**HSD11B1, 11-beta-hydroxysteroid dehydrogenase 1 in Homo sapiens [P28845]**

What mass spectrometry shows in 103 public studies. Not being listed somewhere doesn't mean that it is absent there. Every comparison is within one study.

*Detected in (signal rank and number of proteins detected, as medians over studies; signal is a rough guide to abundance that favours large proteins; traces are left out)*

* primary hepatocytes  no. 160 of 4900 (3 studies, 160 to 400)
* granulosa cells  no. 160 of 4000 (4 studies, 130 to 470)
* hepatocytes  no. 200 of 3500 (7 studies, 110 to 280)
* liver spheroids  no. 240 of 3700 (2 studies, 170 to 320)
* liver  no. 290 of 4700 (21 studies, middle half 210 to 360)
* hepatocyte spheroids  no. 300 of 3200 (3 studies, 200 to 390)
* placenta barrier model  no. 460 of 7000 (1 study)
* cultured adipocytes  no. 430 of 6000 (1 study)
* cholangiocytes  no. 740 of 7500 (1 study)
* myospheres  no. 490 of 2500 (1 study)
* mature monocyte-derived dendritic cells (Homo sapiens with human herpesvirus 2)  no. 620 of 3800 (1 study)
* mature monocyte-derived dendritic cells (Homo sapiens with human herpesvirus 1)  no. 640 of 3800 (1 study)
* metastatic pancreatic ductal adenocarcinoma tumor  no. 960 of 7000 (1 study)
* monocyte-derived mature dendritic cells (Homo sapiens with Human alphaherpesvirus 1)  no. 760 of 3900 (1 study)
* mature monocyte-derived dendritic cells  no. 790 of 3800 (1 study)
* monocyte-derived mature dendritic cells  no. 880 of 3900 (1 study)
* monocyte-derived mature dendritic cells (Homo sapiens with Human alphaherpesvirus 2)  no. 960 of 3900 (1 study)
* SGBS preadipocytes  no. 810 of 2600 (1 study)
* brown adipocytes  no. 960 of 3100 (1 study)
* adipocytes  no. 1100 of 3700 (2 studies, 1100 to 1200)
* pericytes  no. 1500 of 6500 (1 study)
* pericytes (Homo sapiens with Human immunodeficiency virus 1 with Severe acute respiratory syndrome coronavirus 2)  no. 1500 of 6500 (1 study)
* pericytes (Homo sapiens with Severe acute respiratory syndrome coronavirus 2)  no. 1600 of 6500 (1 study)
* bile duct  no. 1500 of 4600 (1 study)
* HepaRG cells  no. 1100 of 2300 (2 studies, 1100 to 1200)
* monocyte-derived macrophages  no. 1900 of 5700 (5 studies, 310 to 2800)
* white matter  no. 2100 of 6900 (1 study)
* AML cells  no. 2000 of 6200 (2 studies, 980 to 2900)
* cerebellum  no. 1600 of 3800 (2 studies, 1500 to 1600)
* U-87 MG cells  no. 1400 of 2500 (1 study)
* visceral adipose tissue  no. 1500 of 2500 (1 study)
* circulating osteoprogenitor cells  no. 1900 of 2900 (1 study)
* skeletal muscle myotubes  no. 2000 of 3400 (2 studies, 1900 to 2100)
* pleura  no. 2800 of 5500 (1 study)
* Merkel cell carcinoma xenograft tumor (Homo sapiens with Mus musculus)  no. 3900 of 11000 (1 study)
* skin  no. 2400 of 3800 (2 studies, 1800 to 2900)
* THP-1 macrophages (Homo sapiens with Vaccinia virus)  no. 3300 of 7200 (1 study)
* liver metastasis  no. 3500 of 7000 (1 study)
* valve interstitial cells  no. 3700 of 7600 (1 study)
* THP-1 macrophages  no. 3200 of 5500 (3 studies, 2300 to 3800)
* bronchial epithelial cells (Homo sapiens with Severe acute respiratory syndrome coronavirus 2)  no. 3400 of 5400 (1 study)
* N/TERT keratinocytes  no. 3200 of 4700 (1 study)
* bronchial epithelial cells (Homo sapiens with Severe acute respiratory syndrome-related coronavirus)  no. 3600 of 5400 (1 study)
* prefrontal cortex  no. 4600 of 8500 (1 study)
* substantia nigra  no. 3600 of 5200 (1 study)
* OCI-AML3 cells  no. 3900 of 6000 (1 study)
* pancreatic tumor  no. 4600 of 8200 (2 studies, 3700 to 5500)
* OCI-AML2 cells  no. 4000 of 6100 (1 study)
* breast  no. 4400 of 7300 (1 study)
* synovial membrane  no. 4300 of 7000 (1 study)
* HT-1080 cells  no. 4800 of 8500 (2 studies, 4200 to 5300)
* THP-1 cells  no. 4000 of 6100 (2 studies, 3900 to 4100)
* thoracic aorta  no. 4300 of 6800 (1 study)
* mesenchymal stem cells  no. 4300 of 6800 (1 study)
* head and neck squamous cell carcinoma tumor  no. 6200 of 9200 (1 study)

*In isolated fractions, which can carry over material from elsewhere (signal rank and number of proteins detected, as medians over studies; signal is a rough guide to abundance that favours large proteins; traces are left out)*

* liver, microsomes  no. 73 of 3800 (1 study)
* liver, low-speed pellet  no. 210 of 3600 (1 study)
* liver, RIPA-soluble fraction  no. 320 of 2200 (1 study)

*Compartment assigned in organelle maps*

* endoplasmic reticulum  liver, SGBS adipocytes

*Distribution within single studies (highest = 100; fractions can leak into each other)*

* HCC1569 cells 100, BT-549 cells 26, HCC1954 cells 22, HCC1937 cells 20, down to LCC2 cells 15
* hepatocytes 100, Kupffer cells 4, liver sinusoidal endothelial cells 1
* adipocytes 100, white adipose tissue 43, stromal vascular fraction 21

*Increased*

* human bone marrow-derived mesenchymal stromal cells expanded in culture | adipogenic differentiation (14 days) vs undifferentiated | 310x (n=5)
* primary normal human bronchial epithelial cells (NHBE) grown in culture | SARS-CoV infection vs mock, both vehicle-treated | 2.2x (n=6)
* primary normal human bronchial epithelial cells (NHBE) grown in culture | SARS-CoV-2 infection vs mock, both vehicle-treated | 2.6x (n=6)
* CT5-3hTERT cancer-associated fibroblast spheroids | omipalisib vs DMSO | 2.1x (n=3)
* normal human dermal fibroblasts cultured in vitro | conversion into adipocyte-like cells vs non-converted fibroblasts | quantified only in Adipocyte-like (n=6)
* adipocytes differentiated in culture from stromal vascular fraction cells of human subcutaneous adipose tissue | rosiglitazone vs solvent control | 1.8x (n=7)
* human HT-1080 cells | PSTK knockout vs wild type | 30x (n=5)
* human HT-1080 cells | PSTK knockout vs wild type, both treated with BSO | 32x (n=5)
* proliferative early-passage human IMR90 lung fibroblasts | Inflachromene (5 days) vs untreated | 14x (n=3)
* proliferative early-passage human IMR90 lung fibroblasts | serum starvation (0.01% FBS, 1 day) vs complete medium | 1.8x (n=3)
* human iPSC-derived macrophages (KOLF2 line) differentiated in culture | LPS (24 h) vs unstimulated | 2.7x (n=3)
* surface proteins of human monocyte-derived macrophages differentiated in culture from CD14+ blood monocytes | interleukin-4 (M2a polarisation) vs M-CSF-only control | 11x (n=2)
* in vitro polarized macrophages derived from blood monocytes of healthy donors | M1 polarization (LPS + IFN-gamma) vs M2 polarization (IL-4 + IL-13) | 7.4x (n=3)
* in vitro differentiated human SGBS adipocytes | 10 µM TBBPA vs DMSO (8 days) | 2.3x (n=4)
* in vitro differentiated human SGBS adipocytes | 10 µM TCBPA vs DMSO (8 days) | 2.5x (n=4)

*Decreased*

* surgically resected breast tissue from patients with triple-negative breast cancer | triple-negative breast tumor vs matched adjacent non-tumor tissue | 4.6x (n=9)
* primary normal human bronchial epithelial cells (NHBE) grown in culture | DZNep vs vehicle, SARS-CoV infected | 2x (n=6)
* primary normal human bronchial epithelial cells (NHBE) grown in culture | DZNep vs vehicle, SARS-CoV-2 infected | 1.8x (n=6)
* brain microvessels isolated from post-mortem human cortex | development group (neonates and infants) vs children and adults | quantified only in Adult (n=10)
* 3D spheroids of primary human hepatocytes | two weeks vs one week in culture, untreated | 1.8x (n=3)
* liver tissue from patients with hepatocellular carcinoma | hepatocellular carcinoma tumor vs adjacent non-tumor tissue | 6.9x (n=124)
* formalin-fixed paraffin-embedded liver tissue from patients with hepatocellular carcinoma | lymphocyte-rich hepatocellular carcinoma vs adjacent normal tissue | 3x (n=13)
* RIPA-soluble protein fraction of human liver tissue | severe alcohol-related hepatitis vs healthy liver | 2.5x (n=11)
* lung tissue of non-small cell lung cancer patients | lung tumor vs normal tumor-adjacent tissue | 2.1x (n=25)
* primary human monocyte-derived macrophages differentiated in vitro from blood CD14+ monocytes | M2c (M-CSF, then IL-10) vs M1 (GM-CSF, then LPS and IFN-γ) | 97x (n=4)
* human monocyte-derived macrophages | metformin vs no metformin, both with IFN-gamma | 4.9x (n=8)
* monocyte-derived myeloid cells from healthy human blood donors | CAF-induced MDSC vs immature dendritic cells | 9.7x (n=3)
* human N/TERT keratinocytes grown on fibronectin-coated dishes for 96 h | HPV8 E7 expression vs empty vector | 3.4x (n=6)
* tissue-engineered human veins | reconditioning with whole blood vs decellularized | 1.3x (n=15)

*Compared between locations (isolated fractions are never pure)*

* Homo sapiens | primary adipocytes vs stromal vascular fraction | 4.6x higher (n=7)
* cortical brain tissue of healthy adult humans | isolated cerebral vessels vs bulk cortical tissue | 7.9x higher (n=4)
* Homo sapiens | liver sinusoidal endothelial cells vs hepatocytes | 420x lower (n=3)
* Homo sapiens | whole adipose tissue vs stromal vascular fraction | 2x higher (n=7)